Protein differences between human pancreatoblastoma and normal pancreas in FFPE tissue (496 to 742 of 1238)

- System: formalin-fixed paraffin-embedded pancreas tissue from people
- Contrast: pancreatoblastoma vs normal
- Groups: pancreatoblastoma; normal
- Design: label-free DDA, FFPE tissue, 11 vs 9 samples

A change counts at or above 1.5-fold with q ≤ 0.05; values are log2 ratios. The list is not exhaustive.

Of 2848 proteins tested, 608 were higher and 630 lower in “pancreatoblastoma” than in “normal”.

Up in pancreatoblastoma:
- DDX5 Probable ATP-dependent RNA helicase DDX5  +1.3
- BCAM Basal cell adhesion molecule  +1.3
- PPP1R12A Protein phosphatase 1 regulatory subunit 12A  +1.3
- RPRD1B Regulation of nuclear pre-mRNA domain-containing protein 1B  +1.3
- CFH Complement factor H  +1.3
- H2BC1 Histone H2B type 1-A  +1.3
- TACSTD2 Tumor-associated calcium signal transducer 2  +1.3
- SEPTIN9 Septin-9  +1.3
- ANP32A Acidic leucine-rich nuclear phosphoprotein 32 family member A  +1.3
- DTYMK Thymidylate kinase  +1.3
- THY1 Thy-1 membrane glycoprotein  +1.3
- M6PR Cation-dependent mannose-6-phosphate receptor  +1.3
- ALDOC Fructose-bisphosphate aldolase C  +1.3
- PTMA Prothymosin alpha  +1.3
- MYL9 Myosin regulatory light polypeptide 9  +1.3
- SARNP SAP domain-containing ribonucleoprotein  +1.3
- PKM Pyruvate kinase PKM  +1.3
- TUBG1/TUBG2 Tubulin gamma-1 chain  +1.3
- COPG2 Coatomer subunit gamma-2  +1.3
- MYG1 MYG1 exonuclease  +1.3
- NUDT21 Cleavage and polyadenylation specificity factor subunit 5  +1.3
- HEXB Beta-hexosaminidase subunit beta  +1.3
- NAGA Alpha-N-acetylgalactosaminidase  +1.3
- KNG1 Kininogen-1  +1.3
- HNRNPAB Heterogeneous nuclear ribonucleoprotein A/B  +1.3
- ITIH2 Inter-alpha-trypsin inhibitor heavy chain H2  +1.3
- NONO Non-POU domain-containing octamer-binding protein  +1.3
- FXR1 RNA-binding protein FXR1  +1.3
- PYGL Glycogen phosphorylase, liver form  +1.2
- KIF2A Kinesin-like protein KIF2A  +1.2
- TBCA Tubulin-specific chaperone A  +1.2
- PUF60 Poly(U)-binding-splicing factor PUF60  +1.2
- SRRM2 Serine/arginine repetitive matrix protein 2  +1.2
- TWF2 Twinfilin-2  +1.2
- GLB1 Beta-galactosidase  +1.2
- S100A6 Protein S100-A6  +1.2
- DNAJA2 DnaJ homolog subfamily A member 2  +1.2
- CHCHD2/CHCHD2P9 Coiled-coil-helix-coiled-coil-helix domain-containing protein 2  +1.2
- LCP1 Plastin-2  +1.2
- TRA2B Transformer-2 protein homolog beta  +1.2
- RBBP7 Histone-binding protein RBBP7  +1.2
- PRP4K Serine/threonine-protein kinase PRP4 homolog  +1.2
- DPYSL3 Dihydropyrimidinase-related protein 3  +1.2
- UBAP2L Ubiquitin-associated protein 2-like  +1.2
- UBXN1 UBX domain-containing protein 1  +1.2
- GALE UDP-glucose 4-epimerase  +1.2
- ITGB4 Integrin beta-4  +1.2
- IPO11 Importin-11  +1.2
- TSN Translin  +1.2
- APEX1 DNA repair nuclease/redox regulator APEX1  +1.2
- FEN1 Flap endonuclease 1  +1.2
- MYO6 Unconventional myosin-VI  +1.2
- PTPN11 Tyrosine-protein phosphatase non-receptor type 11  +1.2
- HNRNPM Heterogeneous nuclear ribonucleoprotein M  +1.2
- SF3B6 Splicing factor 3B subunit 6  +1.2
- S100A16 Protein S100-A16  +1.2
- CYRIB CYFIP-related Rac1 interactor B  +1.2
- SON Protein SON  +1.2
- TPM4 Tropomyosin alpha-4 chain  +1.2
- HNRNPC Heterogeneous nuclear ribonucleoproteins C1/C2  +1.2
- HNRNPLL Heterogeneous nuclear ribonucleoprotein L-like  +1.2
- CALD1 Caldesmon  +1.2
- LSM8 U6 snRNA-associated Sm-like protein LSm8  +1.2
- TAGLN Transgelin  +1.2
- RBM14 RNA-binding protein 14  +1.2
- RBPMS RNA-binding protein with multiple splicing  +1.2
- EIF2AK2 Interferon-induced, double-stranded RNA-activated protein kinase  +1.2
- MTPN Myotrophin  +1.2
- CPNE1 Copine-1  +1.2
- KHDRBS1 KH domain-containing, RNA-binding, signal transduction-associated protein 1  +1.2
- SNRPA1 U2 small nuclear ribonucleoprotein A'  +1.1
- FUS RNA-binding protein FUS  +1.1
- CKB Creatine kinase B-type  +1.1
- HMGB2 High mobility group protein B2  +1.1
- PGAM5 Serine/threonine-protein phosphatase PGAM5, mitochondrial  +1.1
- PLBD2 Putative phospholipase B-like 2  +1.1
- PKP3 Plakophilin-3  +1.1
- KBTBD11 Kelch repeat and BTB domain-containing protein 11  +1.1
- MATR3 Matrin-3  +1.1
- PSAP Prosaposin  +1.1
- HNRNPD Heterogeneous nuclear ribonucleoprotein D0  +1.1
- ARPC1B Actin-related protein 2/3 complex subunit 1B  +1.1
- LSM7 U6 snRNA-associated Sm-like protein LSm7  +1.1
- SFPQ Splicing factor, proline- and glutamine-rich  +1.1
- GAR1 H/ACA ribonucleoprotein complex subunit 1  +1.1
- CAMK2D Calcium/calmodulin-dependent protein kinase type II subunit delta  +1.1
- PRPF31 U4/U6 small nuclear ribonucleoprotein Prp31  +1.1
- TAGLN2 Transgelin-2  +1.1
- SNRPA U1 small nuclear ribonucleoprotein A  +1.1
- CNOT1 CCR4-NOT transcription complex subunit 1  +1.1
- UGDH UDP-glucose 6-dehydrogenase  +1.1
- TAF15 TATA-binding protein-associated factor 2N  +1.1
- CHTOP Chromatin target of PRMT1 protein  +1.1
- HYPK Huntingtin-interacting protein K  +1.1
- SEH1L Nucleoporin SEH1  +1.1
- RNF213 E3 ubiquitin-protein ligase RNF213  +1.1
- GCA Grancalcin  +1.1
- LUC7L3 Luc7-like protein 3  +1.1
- PRMT1 Protein arginine N-methyltransferase 1  +1.1
- GGCT Gamma-glutamylcyclotransferase  +1.1
- RBMX RNA-binding motif protein, X chromosome  +1.1
- DDX46 Probable ATP-dependent RNA helicase DDX46  +1.1
- HMGA1 High mobility group protein HMG-I/HMG-Y  +1.1
- RBM8A RNA-binding protein 8A  +1.1
- PGRMC1 Membrane-associated progesterone receptor component 1  +1.1
- G3BP1 Ras GTPase-activating protein-binding protein 1  +1.1
- SERPIND1 Heparin cofactor 2  +1.1
- LSM6 U6 snRNA-associated Sm-like protein LSm6  +1.1
- HNRNPU Heterogeneous nuclear ribonucleoprotein U  +1.1
- RBM25 RNA-binding protein 25  +1.1
- HNRNPH1 Heterogeneous nuclear ribonucleoprotein H  +1.1
- TWF1 Twinfilin-1  +1.1
- PFAS Phosphoribosylformylglycinamidine synthase  +1.1
- ZFR Zinc finger RNA-binding protein  +1.1
- GPX1 Glutathione peroxidase 1  +1.0
- TBCB Tubulin-folding cofactor B  +1.0
- PAIP1 Polyadenylate-binding protein-interacting protein 1  +1.0
- SET Protein SET  +1.0
- DDX23 Probable ATP-dependent RNA helicase DDX23  +1.0
- ENAH Protein enabled homolog  +1.0
- ARL3 ADP-ribosylation factor-like protein 3  +1.0
- TMPO Lamina-associated polypeptide 2, isoform alpha  +1.0
- HK1 Hexokinase-1  +1.0
- TSNAX Translin-associated protein X  +1.0

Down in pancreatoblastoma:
- RAB8A Ras-related protein Rab-8A  -1.4
- ALG1 Chitobiosyldiphosphodolichol beta-mannosyltransferase  -1.4
- ALAD Delta-aminolevulinic acid dehydratase  -1.3
- AHNAK Neuroblast differentiation-associated protein AHNAK  -1.3
- TTC38 Tetratricopeptide repeat protein 38  -1.3
- PRDX5 Peroxiredoxin-5, mitochondrial  -1.3
- TPT1 Translationally-controlled tumor protein  -1.3
- HIBCH 3-hydroxyisobutyryl-CoA hydrolase, mitochondrial  -1.3
- ATG3 Ubiquitin-like-conjugating enzyme ATG3  -1.3
- PGM1 Phosphoglucomutase-1  -1.3
- SRP19 Signal recognition particle 19 kDa protein  -1.3
- SEC31A Protein transport protein Sec31A  -1.3
- AKR7A3 Aldo-keto reductase family 7 member A3  -1.3
- COPA Coatomer subunit alpha  -1.3
- ACSM3 Acyl-coenzyme A synthetase ACSM3, mitochondrial  -1.3
- PPIB Peptidyl-prolyl cis-trans isomerase B  -1.3
- SEC62 Translocation protein SEC62  -1.3
- TMEM126A Transmembrane protein 126A  -1.3
- CDK5RAP3 CDK5 regulatory subunit-associated protein 3  -1.3
- PMM2 Phosphomannomutase 2  -1.3
- SPR Sepiapterin reductase  -1.3
- LMAN2 Vesicular integral-membrane protein VIP36  -1.3
- HYI Putative hydroxypyruvate isomerase  -1.3
- MGAT1 Alpha-1,3-mannosyl-glycoprotein 2-beta-N-acetylglucosaminyltransferase  -1.3
- GMDS GDP-mannose 4,6 dehydratase  -1.3
- EPRS1 Bifunctional glutamate/proline--tRNA ligase  -1.3
- GNPNAT1 Glucosamine 6-phosphate N-acetyltransferase  -1.3
- ECHDC3 Enoyl-CoA hydratase domain-containing protein 3, mitochondrial  -1.2
- RPL36AL Ribosomal protein eL42-like  -1.2
- BCKDHB 2-oxoisovalerate dehydrogenase subunit beta, mitochondrial  -1.2
- COPB2 Coatomer subunit beta'  -1.2
- RPL3 Large ribosomal subunit protein uL3  -1.2
- MTARC2 Mitochondrial amidoxime reducing component 2  -1.2
- DHTKD1 2-oxoadipate dehydrogenase complex component E1  -1.2
- EML4 Echinoderm microtubule-associated protein-like 4  -1.2
- GIPC2 PDZ domain-containing protein GIPC2  -1.2
- ALDH5A1 Succinate-semialdehyde dehydrogenase  -1.2
- RPL5 Large ribosomal subunit protein uL18  -1.2
- DLD Dihydrolipoyl dehydrogenase, mitochondrial  -1.2
- KYAT3 Kynurenine--oxoglutarate transaminase 3  -1.2
- EEF2 Elongation factor 2  -1.2
- VWA8 von Willebrand factor A domain-containing protein 8  -1.2
- AARS1 Alanine--tRNA ligase, cytoplasmic  -1.2
- EHD4 EH domain-containing protein 4  -1.2
- SQOR Sulfide:quinone oxidoreductase, mitochondrial  -1.2
- GOSR2 Golgi SNAP receptor complex member 2  -1.2
- PTGFRN Prostaglandin F2 receptor negative regulator  -1.2
- CLPB Mitochondrial disaggregase  -1.2
- PCCB Propionyl-CoA carboxylase beta chain, mitochondrial  -1.2
- SCLY Selenocysteine lyase  -1.2
- PDCD4 Programmed cell death protein 4  -1.2
- FOCAD Focadhesin  -1.2
- IGBP1 Immunoglobulin-binding protein 1  -1.2
- WARS1 Tryptophan--tRNA ligase, cytoplasmic  -1.2
- ACADSB Short/branched chain specific acyl-CoA dehydrogenase, mitochondrial  -1.2
- S100A10 Protein S100-A10  -1.1
- NUDT9 ADP-ribose pyrophosphatase, mitochondrial  -1.1
- SARS1 Serine--tRNA ligase, cytoplasmic  -1.1
- TM9SF3 Transmembrane 9 superfamily member 3  -1.1
- RPL17 Large ribosomal subunit protein uL22  -1.1
- DPM1 Dolichol-phosphate mannosyltransferase subunit 1  -1.1
- TXNRD2 thioredoxin-disulfide reductase (NADPH)  -1.1
- TARS1 Threonine--tRNA ligase 1, cytoplasmic  -1.1
- SKIC3 Superkiller complex protein 3  -1.1
- FUNDC2 FUN14 domain-containing protein 2  -1.1
- FH Fumarate hydratase, mitochondrial  -1.1
- COX1 Cytochrome c oxidase subunit 1  -1.1
- MOGS Mannosyl-oligosaccharide glucosidase  -1.1
- KRT18 Keratin, type I cytoskeletal 18  -1.1
- VARS1 Valine--tRNA ligase  -1.1
- EMC1 ER membrane protein complex subunit 1  -1.1
- RPL32 Large ribosomal subunit protein eL32  -1.1
- TKT Transketolase  -1.1
- HADH Hydroxyacyl-coenzyme A dehydrogenase, mitochondrial  -1.1
- PRRC1 Protein PRRC1  -1.1
- RPL26 Large ribosomal subunit protein uL24  -1.1
- HTATIP2 Protein HTATIP2  -1.1
- PTER N-acetyltaurine hydrolase  -1.1
- RPS20 Small ribosomal subunit protein uS10  -1.1
- TM9SF4 Transmembrane 9 superfamily member 4  -1.1
- MGAT2 Alpha-1,6-mannosyl-glycoprotein 2-beta-N-acetylglucosaminyltransferase  -1.1
- ARCN1 Coatomer subunit delta  -1.1
- COX4I1 Cytochrome c oxidase subunit 4 isoform 1, mitochondrial  -1.1
- ECH1 Delta(3,5)-Delta(2,4)-dienoyl-CoA isomerase, mitochondrial  -1.1
- RPS12 Small ribosomal subunit protein eS12  -1.1
- SYNGR2 Synaptogyrin-2  -1.1
- TMEM205 Transmembrane protein 205  -1.1
- UFC1 Ubiquitin-fold modifier-conjugating enzyme 1  -1.1
- MYO1C Unconventional myosin-Ic  -1.1
- GGT7 Glutathione hydrolase 7  -1.1
- CYC1 Cytochrome c1, heme protein, mitochondrial  -1.1
- RPS15 Small ribosomal subunit protein uS19  -1.1
- GCLC Glutamate--cysteine ligase catalytic subunit  -1.1
- ZMPSTE24 CAAX prenyl protease 1 homolog  -1.1
- TMED5 Transmembrane emp24 domain-containing protein 5  -1.1
- EIF2S3/EIF2S3B Eukaryotic translation initiation factor 2 subunit 3  -1.1
- HSPA13 Heat shock 70 kDa protein 13  -1.1
- SACM1L Phosphatidylinositol-3-phosphatase SAC1  -1.0
- RPLP1 Large ribosomal subunit protein P1  -1.0
- GSTZ1 Maleylacetoacetate isomerase  -1.0
- CRYL1 Lambda-crystallin homolog  -1.0
- BCKDK Branched-chain alpha-ketoacid dehydrogenase kinase  -1.0
- RPL6 Large ribosomal subunit protein eL6  -1.0
- USO1 General vesicular transport factor p115  -1.0
- HDHD3  -1.0
- HSPA6/HSPA7 Heat shock 70 kDa protein 6  -1.0
- AKR1A1 Aldo-keto reductase family 1 member A1  -1.0
- TMCO1 Calcium load-activated calcium channel  -1.0
- COBLL1 Cordon-bleu protein-like 1  -1.0
- SLC25A4 ADP/ATP translocase 1  -1.0
- NSF Vesicle-fusing ATPase  -1.0
- TMED9 Transmembrane emp24 domain-containing protein 9  -1.0
- NIT1 Deaminated glutathione amidase  -1.0
- EIF2S2 Eukaryotic translation initiation factor 2 subunit 2  -1.0
- AIFM1 Apoptosis-inducing factor 1, mitochondrial  -1.0
- RPL7A Large ribosomal subunit protein eL8  -1.0
- OPLAH 5-oxoprolinase  -1.0
- GARS1 Glycine--tRNA ligase  -1.0
- PDHX Pyruvate dehydrogenase protein X component, mitochondrial  -1.0
- ERP29 Endoplasmic reticulum resident protein 29  -1.0
- OSBP Oxysterol-binding protein 1  -1.0
- ABHD14B Putative protein-lysine deacylase ABHD14B  -1.0
- ARFGEF2 Brefeldin A-inhibited guanine nucleotide-exchange protein 2  -1.0